**Mitochondrial import receptor subunit TOM22 (TOM22) in Saccharomyces cerevisiae**

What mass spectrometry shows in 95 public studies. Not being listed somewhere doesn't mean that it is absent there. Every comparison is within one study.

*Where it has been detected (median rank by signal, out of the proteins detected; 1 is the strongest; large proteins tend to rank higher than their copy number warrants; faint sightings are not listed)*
- colonies — #430 of 2500 (1 study)
- cultured cells — #740 of 3000 (76 studies, middle half 600 to 1000)
- meiotic cells — #780 of 2600 (1 study)

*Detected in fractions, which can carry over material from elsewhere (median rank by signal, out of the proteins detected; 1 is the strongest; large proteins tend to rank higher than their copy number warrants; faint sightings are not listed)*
- cultured cells, 3,000 g pellet — #120 of 3900 (1 study)
- cultured cells, 1,000 g pellet — #130 of 3900 (1 study)
- cultured cells, mitochondria — #180 of 2700 (6 studies, 60 to 210)
- cultured cells, carbonate-washed membranes — #230 of 2900 (1 study)
- cultured cells, 6,000 g pellet — #290 of 4000 (1 study)
- cultured cells, vacuolar membrane — #280 of 2600 (1 study)
- cultured cells, nucleus — #450 of 3400 (2 studies, 62 to 830)
- cultured cells, vacuoles — #360 of 2100 (1 study)
- cultured cells, insoluble fraction — #470 of 3000 (2 studies, 440 to 490)
- cultured cells, crude membranes — #710 of 3500 (1 study)
- cultured cells, ER membranes, Rtn1 immunoisolation — #490 of 1600 (1 study)

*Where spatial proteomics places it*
- mitochondrion — yeast cells

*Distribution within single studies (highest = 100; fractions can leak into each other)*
- fractions of cultured cells: carbonate-washed membranes 100, ER membranes, Rtn1 immunoisolation 76, crude membranes 36, whole 28
- fractions of cultured cells: 50 kDa filter retentate 100, 100 kDa filter retentate 83, 30 kDa filter retentate 30
- fractions of cultured cells: 3,000 g pellet 100, 1,000 g pellet 89, 6,000 g pellet 28, 12,000 g pellet 2, down to 24,000 g pellet 1

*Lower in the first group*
- Saccharomyces cerevisiae chemostat cultures at dilution rate 0.2 per hour; nitrogen limitation (C/N 50) vs carbon limitation: 1.5-fold (n=2)
- Saccharomyces cerevisiae cells grown in synthetic complete glucose medium; ups1Δ vs wild type: 2.2-fold (n=4)
- diploid SK1 budding yeast cells; 10 h vs 0 h in sporulation medium: 1.5-fold (n=3)
- clarified lysate of Saccharomyces cerevisiae BY4742 cells from log-phase culture; desiccated and rehydrated soluble fraction vs total lysate: 4.6-fold (n=3)
- mitochondria isolated from Saccharomyces cerevisiae YPH499 cells; Sam37 S194E,S199E,T201E phosphomimetic mutant vs wild type, both at 37 °C: 2.3-fold (n=4)
- mitochondria isolated from Saccharomyces cerevisiae YPH499 cells; 37 °C vs 23 °C in wild type: 1.5-fold (n=4)

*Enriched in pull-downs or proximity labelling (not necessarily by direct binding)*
- FTP affinity purifications from Saccharomyces cerevisiae cells; wild-type uS5-FTP pull-down vs FTP alone: quantified only in uS5 wild type (n=4)
- anti-GFP pull-downs from Saccharomyces cerevisiae cells grown in galactose medium; Hsp78-GFP pull-down vs control pull-down: 7.7-fold (n=4)
- anti-GFP pull-downs from Saccharomyces cerevisiae rho0 cells lacking mitochondrial DNA grown in galactose medium; Hsp78-GFP pull-down vs control pull-down, both in rho0 cells: 16-fold (n=4)
- Protein A affinity purifications from Saccharomyces cerevisiae mitochondria; Mic60-PA pull-down vs untagged wild-type control: 64-fold (n=4)

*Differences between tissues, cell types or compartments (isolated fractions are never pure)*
- Saccharomyces cerevisiae cells expressing Elo3 bait grown in SCD complete medium; Elo3-isolated ER membranes vs whole cell lysate: 8.3-fold higher (n=3)
- Saccharomyces cerevisiae cells expressing Rtn1 bait grown in SCD complete medium; Rtn1-isolated ER membranes vs whole cell lysate: 7-fold higher (n=3)

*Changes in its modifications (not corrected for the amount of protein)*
- S20 phosphorylation (P49334): Saccharomyces cerevisiae wild-type cells grown in synthetic dextrose complete medium; nitrogen starvation vs exponential growth, wild type: 8.4-fold higher (n=6)